Protein content of wild-type domestic pig lung tissue (rows 1–392 of 2357)

Whole lung tissue from wild-type domestic pigs was frozen, ground under liquid nitrogen and analysed by label-free shotgun proteomics. These animals are the healthy controls in a pig model of cystic fibrosis, a disease caused by loss of the CFTR anion channel that leads to repeated airway infection, inflammation and lung damage.

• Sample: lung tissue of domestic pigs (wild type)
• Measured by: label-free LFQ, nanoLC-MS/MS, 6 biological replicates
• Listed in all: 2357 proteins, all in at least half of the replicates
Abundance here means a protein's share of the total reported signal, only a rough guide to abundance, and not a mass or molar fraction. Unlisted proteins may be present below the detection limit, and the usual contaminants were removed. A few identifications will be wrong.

rank	gene_name	accession	description	share (%)
1	HBB	P02067	Hemoglobin subunit beta	8.3
2	LOC100737768	XP_020942626.1	hemoglobin subunit alpha-like	7.4
3	ACTB	Q6QAQ1	Actin, cytoplasmic 1	6
4	ORM1	XP_005660429.1	alpha-1-acid glycoprotein isoform X2	2.2
5	VIM	P02543	Vimentin	1.8
6	AHNAK	XP_013849669.2	neuroblast differentiation-associated protein AHNAK	1.4
7	ANXA2	P19620	Annexin A2	1.1
8	CBR2	Q29529	Carbonyl reductase [NADPH] 2	1.1
9	AHSG	XP_005652426.1	alpha-2-HS-glycoprotein	1.1
10	MYH9	XP_020947197.1	myosin-9	1.1
11	FLNA	XP_020936397.1	filamin-A isoform X10	0.98
12	ANXA5	XP_003129266.2	annexin A5	0.91
13	SPTAN1	XP_013849361.2	spectrin alpha chain, non-erythrocytic 1	0.84
14	TUBB4B	XP_003122400.2	tubulin beta-4B chain	0.82
15	H2BC11	XP_020955502.1	histone H2B type 1-J	0.79
16	SPTBN1	XP_020943881.1	spectrin beta chain, non-erythrocytic 1 isoform X1	0.79
17	NPG1/NPG2	P32194	Protegrin-1	0.77
18	TGM2	XP_003360037.3	protein-glutamine gamma-glutamyltransferase 2	0.73
19	TUBA1B	Q2XVP4	Tubulin alpha-1B chain	0.72
20	ALB	P08835	Albumin	0.69
21	H2AC4	XP_020954092.1	histone H2A type 1	0.66
22	VCL	P26234	Vinculin	0.65
23	LMNA	XP_020944105.1	prelamin-A/C isoform X1	0.64
24	GAPDH	P00355	Glyceraldehyde-3-phosphate dehydrogenase	0.63
25	HSP90AA1	O02705	Heat shock protein HSP 90-alpha	0.63
26	EEF1A1	XP_005654459.1	elongation factor 1-alpha 1 isoform X1	0.6
27	TLN1	XP_020921327.1	talin-1 isoform X3	0.58
28	TMSB4	Q95274	Thymosin beta-4	0.56
29	PPIA	P62936	Peptidyl-prolyl cis-trans isomerase A	0.51
30	LOC100525821	P62802	Histone H4	0.5
31	HSPA8	NP_001230836.1	heat shock cognate 71 kDa protein	0.5
32	YWHAE	XP_020923210.1	14-3-3 protein epsilon isoform X1	0.46
33	MYH11	XP_020941824.1	myosin-11	0.46
34	KRT19	XP_003131485.1	keratin, type I cytoskeletal 19	0.45
35	ENO1	XP_020950937.1	alpha-enolase isoform X1	0.44
36	TPM4	P67937	Tropomyosin alpha-4 chain	0.43
37	UBA52/UBC	P63053	Ubiquitin-ribosomal protein eL40 fusion protein	0.42
38	KRT8	NP_001153087.1	keratin, type II cytoskeletal 8	0.42
39	CALM2	XP_003125211.1	calmodulin	0.38
40	LOC100152327	NP_001230248.1	immunoglobulin lambda-like polypeptide 5 precursor	0.38
41	PKM	XP_020954784.1	pyruvate kinase PKM isoform X8	0.38
42	TAGLN2	XP_020945244.1	transgelin-2	0.36
43	MSN	P26042	Moesin	0.36
44	COL6A3	XP_020931400.1	collagen alpha-3(VI) chain	0.36
45	HSPA5	XP_001927830.4	78 kDa glucose-regulated protein isoform X2	0.34
46	ACTN4	XP_003355931.2	alpha-actinin-4 isoform X3	0.34
47	PRDX6	Q9TSX9	Peroxiredoxin-6	0.34
48	ATP5F1B	XP_001929445.4	ATP synthase subunit beta, mitochondrial	0.33
49	PLEC	XP_020946052.1	plectin isoform X29	0.33
50	HSP90B1	Q29092	Endoplasmin	0.33
51	TF	NP_001231582.1	serotransferrin precursor	0.33
52	MYL6	P60662	Myosin light polypeptide 6	0.33
53	HNRNPA2B1	XP_020934637.1	heterogeneous nuclear ribonucleoproteins A2/B1 isoform X1	0.32
54	LOC396781	NP_998993.1	IgG heavy chain precursor	0.32
55	PEBP1	XP_003132938.1	phosphatidylethanolamine-binding protein 1 isoform X1	0.29
56	SERPINH1	NP_001231061.1	serpin H1 precursor	0.29
57	LMNB1	XP_003123930.2	lamin-B1	0.29
58	DPYSL2	XP_020929234.1	dihydropyrimidinase-related protein 2 isoform X2	0.28
59	ALDOA	XP_020943663.1	fructose-bisphosphate aldolase A isoform X4	0.28
60	PDIA3	NP_001182041.1	protein disulfide-isomerase A3 precursor	0.28
61	CFL1	P10668	Cofilin-1	0.27
62	PRDX2	NP_001231403.1	peroxiredoxin-2	0.27
63	YWHAZ	XP_020944416.1	14-3-3 protein zeta/delta isoform X1	0.27
64	EHD2	XP_013854004.1	EH domain-containing protein 2	0.26
65	HNRNPK	XP_020919685.1	heterogeneous nuclear ribonucleoprotein K isoform X3	0.26
66	ATP5F1A	P80021	ATP synthase F(1) complex subunit alpha, mitochondrial	0.26
67	CAVIN1	XP_020922642.1	polymerase I and transcript release factor	0.26
68	CAT	O62839	Catalase	0.26
69	CLTC	XP_020921708.1	clathrin heavy chain 1 isoform X3	0.25
70	TPI1	Q29371	Triosephosphate isomerase	0.25
71	EEF2	XP_003354050.1	elongation factor 2 isoform X1	0.25
72	ANXA1	P19619	Annexin A1	0.25
73	PGK1	Q7SIB7	Phosphoglycerate kinase 1	0.24
74	HSPB1	Q5S1U1	Heat shock protein beta-1	0.23
75	ARHGDIA	XP_020921798.1	rho GDP-dissociation inhibitor 1 isoform X2	0.22
76	MYH10	XP_020923522.1	myosin-10	0.22
77	TAGLN	NP_001231079.1	transgelin	0.22
78	DES	P02540	Desmin	0.21
79	TUBB	Q767L7	Tubulin beta chain	0.21
80	P4HB	XP_020922086.1	protein disulfide-isomerase	0.21
81	AFP	Q8MJ76	Alpha-fetoprotein	0.21
82	XP_020934123.1	XP_020934123.1	trypsinogen isoform X1	0.21
83	S100A8	NP_001153743.1	protein S100-A8	0.21
84	YWHAB	XP_005673018.1	14-3-3 protein beta/alpha	0.2
85	CAVIN2	XP_005652497.1	serum deprivation-response protein	0.2
86	TPM3	NP_001001632.1	tropomyosin alpha-3 chain	0.19
87	HSPA1B	Q6S4N2	Heat shock 70 kDa protein 1B	0.19
88	COL14A1	XP_013851968.1	collagen alpha-1(XIV) chain isoform X3	0.19
89	PARK7	NP_001072131.1	Parkinson disease protein 7	0.19
90	ANXA6	XP_005672670.3	annexin A6	0.19
91	COL1A1	XP_020922814.1	collagen alpha-1(I) chain isoform X3	0.19
92	HNRNPM	XP_005654810.2	heterogeneous nuclear ribonucleoprotein M isoform X1	0.18
93	FHL1	XP_020935183.1	four and a half LIM domains protein 1 isoform X5	0.18
94	TKT	NP_001106151.1	transketolase	0.17
95	TNS1	XP_020930866.1	tensin-1	0.17
96	PFN1	NP_001231345.1	profilin-1	0.17
97	HSPG2	XP_020951143.1	basement membrane-specific heparan sulfate proteoglycan core protein isoform X5	0.16
98	VCP	P03974	Transitional endoplasmic reticulum ATPase	0.16
99	PLS3	XP_001925971.4	plastin-3	0.15
100	CSRP1	XP_003357724.1	cysteine and glycine-rich protein 1	0.15
101	LGALS1	NP_001001867.1	galectin-1	0.15
102	LOC100739163	XP_020938403.1	glutathione S-transferase P-like isoform X3	0.15
103	MYH14	XP_020950448.1	myosin-14 isoform X6	0.15
104	HMGB1	P12682	High mobility group protein B1	0.15
105	FN1	XP_003133690.2	fibronectin	0.15
106	NCL	XP_020930619.1	nucleolin isoform X2	0.15
107	LTF	P14632	Lactotransferrin	0.15
108	PRDX1	XP_020952403.1	peroxiredoxin-1	0.15
109	CRIP2	XP_020937308.1	cysteine-rich protein 2 isoform X2	0.15
110	HNRNPA1	XP_005663912.1	heterogeneous nuclear ribonucleoprotein A1 isoform X2	0.14
111	ACTN1	NP_001229990.1	alpha-actinin-1	0.14
112	LAMC1	NP_001258644.1	laminin subunit gamma-1 precursor	0.14
113	LDHA	P00339	L-lactate dehydrogenase A chain	0.14
114	CALR	P28491	Calreticulin	0.14
115	NID1	XP_020929418.1	nidogen-1 isoform X2	0.14
116	S100A9	NP_001171377.1	protein S100-A9	0.13
117	S100A12	P80310	Protein S100-A12	0.13
118	IDH2	NP_001157479.1	isocitrate dehydrogenase	0.13
119	FABP5	NP_001034835.1	fatty acid-binding protein 5	0.13
120	MDH2	NP_001231082.1	malate dehydrogenase, mitochondrial	0.13
121	HNRNPA3	XP_020930797.1	heterogeneous nuclear ribonucleoprotein A3 isoform X5	0.13
122	LOC100623720	XP_020926755.1	collagen alpha-1(VI) chain	0.13
123	SERPINA1	P50447	Alpha-1-antitrypsin	0.13
124	HSP90AB1	XP_005666120.1	heat shock protein HSP 90-beta isoform X1	0.12
125	YWHAQ	XP_020943521.1	14-3-3 protein theta	0.12
126	AGER	XP_013833109.1	advanced glycosylation end product-specific receptor isoform X1	0.12
127	APOA1	P18648	Apolipoprotein A-I	0.12
128	HSPD1	NP_001241645.1	60 kDa heat shock protein, mitochondrial	0.12
129	CAP1	XP_020951657.1	adenylyl cyclase-associated protein 1 isoform X1	0.12
130	EIF4A1	XP_020921673.1	eukaryotic initiation factor 4A-I isoform X1	0.12
131	FLNB	XP_020924726.1	filamin-B isoform X7	0.12
132	TJP1	XP_003480471.3	tight junction protein ZO-1 isoform X10	0.12
133	DDX17	XP_020947146.1	probable ATP-dependent RNA helicase DDX17, partial	0.12
134	HP	Q8SPS7	Haptoglobin	0.12
135	MRLC2	XP_020951792.1	myosin regulatory light chain 12B	0.12
136	PGAM1	XP_003483583.1	phosphoglycerate mutase 1	0.12
137	ALDH1A1	XP_020920570.1	retinal dehydrogenase 1	0.11
138	LPP	XP_020926910.1	lipoma-preferred partner	0.11
139	RAN	XP_020928360.1	GTP-binding nuclear protein Ran	0.11
140	SFPQ	XP_020951556.1	splicing factor, proline- and glutamine-rich isoform X1	0.11
141	IQGAP1	XP_020954569.1	ras GTPase-activating-like protein IQGAP1	0.11
142	ALDH9A1	XP_005663205.1	4-trimethylaminobutyraldehyde dehydrogenase isoform X1	0.11
143	AKAP12	XP_001927300.5	A-kinase anchor protein 12	0.11
144	LUM	NP_001230268.1	lumican precursor	0.11
145	OGN	XP_020941477.1	mimecan isoform X1	0.11
146	PCBP1	XP_003125105.1	poly(rC)-binding protein 1	0.11
147	UBA1	XP_020936016.1	ubiquitin-like modifier-activating enzyme 1	0.11
148	SOD1	P04178	Superoxide dismutase [Cu-Zn]	0.11
149	LTA4H	NP_001172061.2	leukotriene A-4 hydrolase	0.11
150	DYNC1H1	XP_020937243.1	cytoplasmic dynein 1 heavy chain 1	0.1
151	INMT	NP_001231662.1	indolethylamine N-methyltransferase	0.1
152	PDIA4	NP_001254763.1	protein disulfide-isomerase A4 precursor	0.1
153	RPLP2	NP_001231795.1	60S acidic ribosomal protein P2	0.1
154	GDI2	Q6Q7J2	Rab GDP dissociation inhibitor beta	0.1
155	FSCN1	NP_001139772.1	fascin	0.1
156	CALD1	XP_005673203.1	caldesmon isoform X5	0.098
157	CLIC4	XP_020951248.1	chloride intracellular channel protein 4	0.097
158	ACO2	P16276	Aconitate hydratase, mitochondrial	0.097
159	LDHB	P00336	L-lactate dehydrogenase B chain	0.095
160	HNRNPF	XP_020929556.1	heterogeneous nuclear ribonucleoprotein F	0.093
161	FBLN5	XP_001929062.1	fibulin-5 isoform X3	0.092
162	RPSA	Q4GWZ2	Small ribosomal subunit protein uS2	0.092
163	RACK1	P63246	Small ribosomal subunit protein RACK1	0.091
164	DHX9	XP_020919438.1	ATP-dependent RNA helicase A isoform X1	0.091
165	WDR1	XP_020956671.1	WD repeat-containing protein 1	0.09
166	NPM1	XP_013846116.1	nucleophosmin	0.089
167	PPL	XP_003124688.4	periplakin isoform X1	0.089
168	AKR1A1	P50578	Aldo-keto reductase family 1 member A1	0.089
169	CLIC5	NP_001185852.2	chloride intracellular channel protein 5	0.089
170	FASN	NP_001093400.1	fatty acid synthase	0.089
171	GPI	P08059	Glucose-6-phosphate isomerase	0.089
172	TPM2	XP_005660265.1	tropomyosin beta chain isoform X3	0.088
173	MDH1	P11708	Malate dehydrogenase, cytoplasmic	0.088
174	PALM2AKAP2	NP_001357766.1	PALM2-AKAP2 protein isoform 1 (PALM2-AKAP2)	0.086
175	COL6A2	XP_020938158.1	collagen alpha-2(VI) chain	0.085
176	PPP2R1A	P54612	Serine/threonine-protein phosphatase 2A 65 kDa regulatory subunit A alpha isoform	0.085
177	AKR1B1	P80276	Aldo-keto reductase family 1 member B1	0.085
178	NID2	XP_020957573.1	nidogen-2 isoform X1	0.084
179	EZR	XP_013847913.2	ezrin	0.084
180	FKBP1A	NP_001033089.1	peptidyl-prolyl cis-trans isomerase FKBP1A	0.083
181	ENPP6	XP_020930545.1	ectonucleotide pyrophosphatase/phosphodiesterase family member 6	0.083
182	HNRNPL	XP_020950008.1	heterogeneous nuclear ribonucleoprotein L	0.082
183	DCN	Q9XSD9	Decorin	0.08
184	NME2	Q2EN76	Nucleoside diphosphate kinase B	0.08
185	GNB2	XP_020941908.1	guanine nucleotide-binding protein G(I)/G(S)/G(T) subunit beta-2	0.08
186	TXN	P82460	Thioredoxin	0.08
187	S100A10	XP_005663495.1	protein S100-A10 isoform X1	0.078
188	A2M	XP_013843850.2	alpha-2-macroglobulin isoform X1	0.078
189	SELENBP1	XP_001929678.1	selenium-binding protein 1 isoform X3	0.078
190	EVPL	XP_003131232.4	envoplakin	0.077
191	TPM1	XP_020940135.1	tropomyosin alpha-1 chain isoform X3	0.077
192	LMNB2	XP_003354039.2	lamin-B2	0.077
193	PPIB	XP_020949539.1	peptidyl-prolyl cis-trans isomerase B	0.076
194	LAMA5	XP_020933877.1	laminin subunit alpha-5 isoform X2	0.076
195	GANAB	P79403	Neutral alpha-glucosidase AB	0.076
196	SERPINB1	XP_003482167.1	leukocyte elastase inhibitor	0.076
197	CAPN2	NP_001093658.1	calpain-2 catalytic subunit	0.076
198	ACTR3	NP_001127815.1	actin-related protein 3	0.075
199	HNRNPD	XP_020957543.1	heterogeneous nuclear ribonucleoprotein D0 isoform X3	0.075
200	LAMB1	XP_003130317.3	laminin subunit beta-1	0.075
201	PDIA6	NP_001182048.1	protein disulfide-isomerase A6 precursor	0.074
202	LAP3	P28839	Cytosol aminopeptidase	0.074
203	COL12A1	XP_013848274.2	collagen alpha-1(XII) chain isoform X2	0.074
204	PRX	XP_003355974.3	periaxin	0.074
205	TCP1	NP_001230356.1	T-complex protein 1 subunit alpha	0.074
206	BLVRB	XP_003355965.1	flavin reductase (NADPH)	0.073
207	HNRNPH1	XP_020939989.1	heterogeneous nuclear ribonucleoprotein H isoform X7	0.073
208	RPLP0	Q29214	Large ribosomal subunit protein uL10	0.072
209	MIF	P80928	Macrophage migration inhibitory factor	0.071
210	SEPTIN2	XP_020930257.1	septin-2 isoform X2	0.07
211	LOC106504545	XP_020955331.1	serpin A3-8	0.07
212	PTBP1	Q29099	Polypyrimidine tract-binding protein 1	0.069
213	CLIC1	XP_020954121.1	chloride intracellular channel protein 1	0.069
214	NPG4	P51525	Prophenin-2	0.068
215	CRABP1	NP_001121964.1	cellular retinoic acid-binding protein 1	0.068
216	LAMA4	XP_013848215.2	laminin subunit alpha-4	0.068
217	CAPNS1	P04574	Calpain small subunit 1	0.067
218	MATR3	XP_013850634.1	matrin-3 isoform X4	0.067
219	LAMB2	XP_020926319.1	laminin subunit beta-2	0.067
220	ANKFY1	XP_013836683.2	rabankyrin-5 isoform X1	0.067
221	C3	P01025	Complement C3	0.067
222	ST13	XP_003481579.1	hsc70-interacting protein	0.066
223	ALDH2	Q2XQV4	Aldehyde dehydrogenase, mitochondrial	0.066
224	CAPZB	A0PFK7	F-actin-capping protein subunit beta	0.065
225	TMSB10	P21753	Thymosin beta-10	0.064
226	EPB41L2	XP_020943702.1	band 4.1-like protein 2 isoform X1	0.064
227	CCT8	XP_003358947.2	T-complex protein 1 subunit theta	0.064
228	FERMT2	XP_020957796.1	fermitin family homolog 2 isoform X6	0.064
229	TALDO1	NP_001231864.1	transaldolase	0.063
230	DPYSL3	XP_003124114.4	dihydropyrimidinase-related protein 3	0.063
231	AHCY	Q710C4	Adenosylhomocysteinase	0.063
232	CSTB	NP_001090965.1	cystatin-B	0.063
233	DDX39B	Q29024	Spliceosome RNA helicase DDX39B	0.062
234	NES	XP_005663322.1	nestin	0.062
235	CCT2	NP_001163991.1	T-complex protein 1 subunit beta	0.061
236	FYCO1	XP_020923858.1	FYVE and coiled-coil domain-containing protein 1 isoform X2	0.06
237	MYO1C	XP_020923218.1	unconventional myosin-Ic isoform X4	0.06
238	PRDX5	NP_999309.1	peroxiredoxin-5, mitochondrial	0.06
239	LMO7	XP_020921386.1	LIM domain only protein 7 isoform X38	0.058
240	EEF1D	XP_020946118.1	elongation factor 1-delta isoform X2	0.058
241	CTNNA1	XP_003124036.3	catenin alpha-1	0.058
242	HADH	P00348	Hydroxyacyl-coenzyme A dehydrogenase, mitochondrial	0.058
243	GNAI2	XP_020924205.1	guanine nucleotide-binding protein G(i) subunit alpha-2 isoform X1	0.058
244	NAXD	NP_001230350.1	ATP-dependent (S)-NAD(P)H-hydrate dehydratase isoform 1	0.057
245	HNRNPC	XP_020953906.1	heterogeneous nuclear ribonucleoproteins C1/C2 isoform X2	0.057
246	SEPTIN11	XP_005666843.1	septin-11 isoform X8	0.057
247	ZYX	XP_005657776.1	zyxin	0.057
248	FETUB	XP_003132625.1	fetuin-B	0.056
249	GLO1	XP_001927992.1	lactoylglutathione lyase	0.056
250	HDGF	XP_001924678.3	hepatoma-derived growth factor isoform X2	0.056
251	NPC2	O97763	NPC intracellular cholesterol transporter 2	0.055
252	YWHAG	XP_005662019.1	14-3-3 protein gamma	0.055
253	UTRN	XP_020927920.1	utrophin isoform X4	0.055
254	MAP4	XP_020926252.1	microtubule-associated protein 4 isoform X26	0.055
255	PGD	XP_003127605.2	6-phosphogluconate dehydrogenase, decarboxylating	0.055
256	GOT2	P00506	Aspartate aminotransferase, mitochondrial	0.055
257	CAV1	Q6RVA9	Caveolin-1	0.054
258	CCT5	XP_020932224.1	T-complex protein 1 subunit epsilon isoform X1	0.054
259	YWHAH	XP_001928111.1	14-3-3 protein eta	0.054
260	KHSRP	XP_020939646.1	far upstream element-binding protein 2 isoform X2	0.054
261	GYG1	XP_020925256.1	glycogenin-1 isoform X2	0.054
262	STIP1	XP_003353842.1	stress-induced-phosphoprotein 1	0.054
263	AP2B1	XP_020921804.1	AP-2 complex subunit beta isoform X2	0.054
264	VDAC2	Q9MZ15	Non-selective voltage-gated ion channel VDAC2	0.053
265	CCT3	NP_001231109.1	T-complex protein 1 subunit gamma	0.053
266	ILK	XP_005656654.1	integrin-linked protein kinase isoform X2	0.053
267	IDH1	XP_013839887.1	isocitrate dehydrogenase	0.053
268	SEPTIN7	XP_003134838.1	septin-7 isoform X1	0.053
269	ARF3	XP_020946634.1	ADP-ribosylation factor 3 isoform X1	0.053
270	RNH1	P10775	Ribonuclease inhibitor	0.052
271	MACF1	XP_020951642.1	microtubule-actin cross-linking factor 1	0.052
272	ITIH4	XP_020924178.1	inter-alpha-trypsin inhibitor heavy chain H4 isoform X11	0.052
273	H2AZ2	XP_020934317.1	histone H2A.V	0.051
274	LASP1	XP_020922719.1	LIM and SH3 domain protein 1 isoform X1	0.051
275	SEPTIN9	XP_005653913.2	septin-9	0.051
276	CTNND1	XP_005660946.1	catenin delta-1 isoform X1	0.05
277	H1-2	NP_001020387.1	histone H1.2	0.05
278	PGM2	XP_003128958.1	phosphoglucomutase-2	0.05
279	CNN2	XP_003354007.2	calponin-2	0.049
280	EEF1G	XP_005660855.3	elongation factor 1-gamma	0.049
281	ARPC2	NP_001177168.1	actin-related protein 2/3 complex subunit 2	0.048
282	DBI	P12026	Acyl-CoA-binding protein	0.047
283	MFAP4	XP_020923614.1	microfibril-associated glycoprotein 4	0.047
284	DDAH2	XP_020954119.1	N(G),N(G)-dimethylarginine dimethylaminohydrolase 2	0.047
285	RPS12	P46405	Small ribosomal subunit protein eS12	0.047
286	CSE1L	NP_001230144.1	exportin-2	0.047
287	ANXA4	P08132	Annexin A4	0.047
288	HNRNPUL2	XP_005660840.2	heterogeneous nuclear ribonucleoprotein U-like protein 2	0.046
289	CYB5A	P00172	Cytochrome b5	0.046
290	ECHS1	NP_001177104.1	enoyl-CoA hydratase, mitochondrial	0.045
291	GDI1	XP_020936412.1	rab GDP dissociation inhibitor alpha isoform X2	0.045
292	PABPC1	XP_001927782.1	polyadenylate-binding protein 1	0.044
293	CCT6A	XP_005662075.1	T-complex protein 1 subunit zeta	0.044
294	RPLP1	A1XQU7	Large ribosomal subunit protein P1	0.044
295	SPR	XP_003125080.1	sepiapterin reductase	0.044
296	TGFBI	XP_020940443.1	transforming growth factor-beta-induced protein ig-h3	0.044
297	CNN3	XP_003125950.3	calponin-3	0.044
298	PA2G4	XP_013843758.1	proliferation-associated protein 2G4 isoform X1	0.044
299	EIF5A	XP_020923476.1	eukaryotic translation initiation factor 5A-1 isoform X2	0.043
300	VAT1	XP_005657006.1	synaptic vesicle membrane protein VAT-1 homolog	0.043
301	CAPZA2	NP_001090924.1	F-actin-capping protein subunit alpha-2	0.043
302	ACO1	XP_003357777.1	cytoplasmic aconitate hydratase	0.042
303	FGG	NP_001231453.1	fibrinogen gamma chain precursor	0.042
304	BCAM	XP_003481932.1	basal cell adhesion molecule isoform X1	0.042
305	ILF3	XP_020939457.1	interleukin enhancer-binding factor 3 isoform X4	0.042
306	NIBAN2	XP_020924904.1	niban-like protein 1 isoform X1	0.042
307	KCTD12	XP_020921390.1	BTB/POZ domain-containing protein KCTD12	0.042
308	ATP1A1	P05024	Sodium/potassium-transporting ATPase subunit alpha-1	0.042
309	HSPA6	Q04967	Heat shock 70 kDa protein 6	0.042
310	NHERF2	NP_001131111.1	Na(+)/H(+) exchange regulatory cofactor NHE-RF2	0.042
311	PHB1	XP_020922794.1	prohibitin	0.042
312	SLC25A5	XP_001927475.1	ADP/ATP translocase 2	0.042
313	CTNNB1	XP_020924225.1	catenin beta-1 isoform X1	0.041
314	NUMA1	XP_020918084.1	nuclear mitotic apparatus protein 1 isoform X1	0.041
315	CCT7	NP_001163993.1	T-complex protein 1 subunit eta	0.041
316	SOD2	NP_999292.2	superoxide dismutase	0.041
317	SDHA	Q0QF01	Succinate dehydrogenase [ubiquinone] flavoprotein subunit, mitochondrial	0.041
318	SRSF3	XP_020954305.1	serine/arginine-rich splicing factor 3	0.041
319	TPPP3	XP_020949745.1	tubulin polymerization-promoting protein family member 3	0.04
320	LCP1	XP_005668474.1	plastin-2	0.04
321	SET	XP_020927726.1	protein SET isoform X3	0.04
322	CAND1	XP_003126410.2	cullin-associated NEDD8-dissociated protein 1	0.04
323	HNRNPAB	NP_001106165.1	heterogeneous nuclear ribonucleoprotein A/B	0.04
324	APOA4	O46409	Apolipoprotein A-IV	0.04
325	ELAVL1	NP_001182263.1	ELAV-like protein 1	0.04
326	HMGB2	P17741	High mobility group protein B2	0.04
327	TRIM28	XP_020953005.1	transcription intermediary factor 1-beta isoform X3	0.04
328	KPNB1	XP_003131576.3	importin subunit beta-1	0.04
329	RPS3	Q0Z8U2	Small ribosomal subunit protein uS3	0.039
330	PCBP2	XP_005652579.1	poly(rC)-binding protein 2 isoform X3	0.039
331	CES1	Q29550	Liver carboxylesterase	0.039
332	SRSF2	Q06A98	Serine/arginine-rich splicing factor 2	0.039
333	DCXR	XP_020922060.1	L-xylulose reductase	0.039
334	FGA	XP_020957143.1	fibrinogen alpha chain isoform X2	0.039
335	LXN	XP_003358692.1	latexin	0.039
336	GLUD1	P42174	Glutamate dehydrogenase 1, mitochondrial	0.039
337	ITGB1	Q9GLP0	Integrin beta-1	0.039
338	SRSF1	Q3YLA6	Serine/arginine-rich splicing factor 1	0.039
339	HSPA9	XP_005661752.1	stress-70 protein, mitochondrial	0.038
340	TNC	XP_020938755.1	tenascin isoform X1	0.038
341	PSAP	XP_020927548.1	saposin-B-Val isoform X5	0.038
342	ANP32A	XP_003121807.3	acidic leucine-rich nuclear phosphoprotein 32 family member A	0.038
343	UBE2N	XP_005664319.2	ubiquitin-conjugating enzyme E2 N	0.038
344	NPEPPS	XP_003131575.2	puromycin-sensitive aminopeptidase	0.038
345	CYB5R3	XP_003126030.2	NADH-cytochrome b5 reductase 3-like	0.038
346	TUFM	XP_003124563.3	elongation factor Tu, mitochondrial	0.038
347	FUS	XP_013851035.1	RNA-binding protein FUS isoform X1	0.038
348	VDAC1	Q9MZ16	Non-selective voltage-gated ion channel VDAC1	0.037
349	AGRN	XP_020950836.1	agrin isoform X1	0.037
350	HSPE1	NP_999472.1	10 kDa heat shock protein, mitochondrial	0.037
351	ABHD14B	XP_020924534.1	protein ABHD14B	0.037
352	MARCKS	XP_020947160.1	myristoylated alanine-rich C-kinase substrate	0.037
353	FGB	NP_001231042.1	fibrinogen beta chain precursor	0.037
354	PYGL	NP_001116644.1	glycogen phosphorylase, liver form	0.036
355	PGRMC1	Q95250	Membrane-associated progesterone receptor component 1	0.036
356	CKAP4	NP_001231560.1	cytoskeleton-associated protein 4	0.036
357	RHOA	XP_020924181.1	transforming protein RhoA isoform X1	0.036
358	ACTR2	NP_001127826.1	actin-related protein 2	0.036
359	CORO1B	XP_020938415.1	coronin-1B	0.036
360	MVP	XP_020942084.1	major vault protein	0.035
361	RTCB	Q19PY3	RNA-splicing ligase RtcB homolog	0.035
362	GSTO1	Q9N1F5	Glutathione S-transferase omega-1	0.035
363	CTSD	NP_001032810.1	cathepsin D precursor	0.035
364	TPT1	P61288	Translationally-controlled tumor protein	0.035
365	HSPA4	XP_005661711.1	heat shock 70 kDa protein 4	0.035
366	GATD3	XP_003359054.1	ES1 protein homolog, mitochondrial	0.034
367	PCNP	XP_003132744.2	PEST proteolytic signal-containing nuclear protein	0.034
368	CTTN	XP_020938314.1	src substrate cortactin isoform X2	0.034
369	PDCD6IP	XP_020927281.1	programmed cell death 6-interacting protein isoform X2	0.034
370	GNB1	XP_020953154.1	guanine nucleotide-binding protein G(I)/G(S)/G(T) subunit beta-1	0.034
371	SUB1	XP_020932267.1	activated RNA polymerase II transcriptional coactivator p15	0.034
372	ANXA11	XP_005671204.1	annexin A11 isoform X2	0.034
373	PSMA1	XP_003123013.1	proteasome subunit alpha type-1	0.033
374	CTSB	A1E295	Cathepsin B	0.033
375	SFTPB	XP_005662467.1	pulmonary surfactant-associated protein B isoform X1	0.033
376	ARHGDIB	NP_001231169.1	rho GDP-dissociation inhibitor 2	0.033
377	RAB11A	Q52NJ1	Ras-related protein Rab-11A	0.033
378	KRT18	XP_005652636.3	keratin, type I cytoskeletal 18	0.033
379	SYNCRIP	XP_020945342.1	heterogeneous nuclear ribonucleoprotein Q isoform X3	0.033
380	DARS1	XP_003133314.1	aspartate--tRNA ligase, cytoplasmic isoform X1	0.033
381	ACAT1	XP_005667358.1	acetyl-CoA acetyltransferase, mitochondrial isoform X1	0.033
382	PSMA6	NP_001132944.1	proteasome subunit alpha type-6	0.033
383	EIF4H	NP_001230377.1	eukaryotic translation initiation factor 4H isoform 2	0.033
384	RPN1	Q9GMB0	Dolichyl-diphosphooligosaccharide--protein glycosyltransferase subunit 1	0.032
385	RAC1	NP_001230514.1	ras-related C3 botulinum toxin substrate 1	0.032
386	CNN1	Q08092	Calponin-1	0.032
387	DECR1	NP_001177161.2	2,4-dienoyl-CoA reductase, mitochondrial	0.032
388	QDPR	Q8MJ30	Dihydropteridine reductase	0.032
389	AKR1C4	NP_001033715.3	aldo-keto reductase family 1, member C-like 1	0.032
390	CCT4	XP_003125148.1	T-complex protein 1 subunit delta	0.032
391	HADHA	Q29554	Trifunctional enzyme subunit alpha, mitochondrial	0.032
392	DDB1	XP_003122699.2	DNA damage-binding protein 1	0.032

The lung holds a lot of blood, so hemoglobin subunits, alpha-1-acid glycoprotein, alpha-2-HS-glycoprotein and albumin rank high alongside cytoskeletal proteins such as actin, vimentin, AHNAK and spectrins. Protegrin-1, a pig cathelicidin antimicrobial peptide stored in neutrophils, points to resident or circulating neutrophils in the tissue. Keratins 8 and 19 mark the airway and alveolar epithelium, and myosin-11 marks the smooth muscle of airways and vessels.